**Phosphoglucomutase 2 (PGM2), Sus scrofa**

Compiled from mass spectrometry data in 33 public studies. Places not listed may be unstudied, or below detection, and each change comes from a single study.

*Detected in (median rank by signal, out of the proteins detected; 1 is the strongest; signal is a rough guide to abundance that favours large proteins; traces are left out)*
stomach pylorus | rank 170 of 3000 (1 study)
endometrium | rank 250 of 5100 (1 study)
peripheral blood mononuclear cells | rank 200 of 2800 (1 study)
kidney | rank 230 of 3300 (1 study)
duodenum | rank 240 of 3500 (1 study)
ileum | rank 270 of 3300 (1 study)
pituitary gland | rank 380 of 6400 (1 study)
pancreas | rank 400 of 6500 (2 studies, 250 to 540)
lung lower lobe | rank 320 of 3200 (1 study)
lung | rank 370 of 4200 (2 studies, 280 to 460)
lung upper lobe | rank 320 of 2900 (1 study)
jejunum | rank 350 of 3500 (1 study)
jejunum (Sus scrofa domesticus with Porcine epidemic diarrhea virus) | rank 220 of 1300 (1 study)
airway leukocytes | rank 300 of 2400 (1 study)
lung | rank 430 of 4600 (1 study)
pancreatic ductal organoids | rank 650 of 8300 (1 study)
stomach fundus | rank 350 of 2400 (1 study)
jejunum | rank 300 of 1300 (1 study)
liver | rank 550 of 3700 (2 studies, 530 to 570)
distal colon | rank 680 of 3200 (1 study)
anterior pituitary cells | rank 1200 of 6400 (1 study)
right atrium | rank 1200 of 5200 (1 study)
left atrium | rank 1300 of 5200 (1 study)
caudate nucleus | rank 1300 of 5100 (1 study)
left ventricle | rank 1300 of 5000 (1 study)
small intestine submucosa | rank 690 of 1300 (1 study)
cecum | rank 1100 of 3500 (1 study)
right ventricle | rank 1400 of 5000 (1 study)
cerebral cortex | rank 1300 of 4600 (1 study)
blood plasma | rank 680 of 1000 (1 study)
longissimus dorsi muscle | rank 1600 of 5100 (1 study)
fermented sausage (Sus scrofa with Lactococcus lactis) | rank 1100 of 1900 (1 study)
proximal colon | rank 1500 of 3500 (1 study)
breast | rank 1200 of 2200 (1 study)
IPEC-J2 cells | rank 1200 of 2000 (1 study)
heart left ventricle | rank 1700 of 3500 (1 study)
IPEC-J2 cells (Sus scrofa with Salmonella enterica) | rank 1300 of 2100 (1 study)
granulosa cells | rank 1800 of 3700 (2 studies, 1700 to 1900)
skeletal muscle | rank 2100 of 3000 (1 study)

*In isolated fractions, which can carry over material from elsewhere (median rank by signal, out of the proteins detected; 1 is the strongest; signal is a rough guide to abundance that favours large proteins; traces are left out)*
seminal plasma, extracellular vesicles | rank 320 of 1700 (2 studies, 280 to 360)
kidney, cytosol | rank 310 of 1600 (1 study)
liver, cytosol | rank 290 of 1300 (1 study)
blood plasma, depleted of abundant proteins | rank 310 of 1100 (1 study)

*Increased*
360 days vs 60 days of age, in backfat of Ningxiang barrow pigs: 1.3x (n=3)
Duchenne muscular dystrophy model (DMD exon 52 deletion) vs wild type, in skeletal muscle (tibialis cranialis) of 3.5-month-old pigs: 1.7x (n=3)

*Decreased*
abdominal sepsis with early APRV vs sham laparotomy, in blood plasma of female Yorkshire pigs depleted of abundant proteins, 36 h into the experiment: 2.8x (n=4)
6 months vs 0 months old, large-body Lijiang pigs, in longissimus dorsi muscle of large-body Lijiang pigs: 2.6x (n=3)
6 months vs 0 months old, small-body Lijiang pigs, in longissimus dorsi muscle of small-body Lijiang pigs: 2x (n=3)

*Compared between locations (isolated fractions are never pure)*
jejunum vs proximal colon, in gastrointestinal mucus of adult pig: 1.5x higher (n=3)